Title: Pseudomonas aeruginosa Ion-translocating oxidoreductase complex subunit E (rnfE)

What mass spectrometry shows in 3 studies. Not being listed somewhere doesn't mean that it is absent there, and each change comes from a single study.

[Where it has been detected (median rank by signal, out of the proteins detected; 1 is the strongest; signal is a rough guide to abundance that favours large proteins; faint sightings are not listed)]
cultured cells  no. 2200 of 3400 (2 studies, 1700 to 2800)

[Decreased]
Pseudomonas aeruginosa cultured in LB medium to early stationary phase; oxaborole-resistant mutant 7 vs wild type: 1.7× (n=4)
Pseudomonas aeruginosa UCBPP-PA14 cells in MOPS minimal medium; nutrient-replete growth vs 48 h nitrogen starvation: 1.5× (n=4)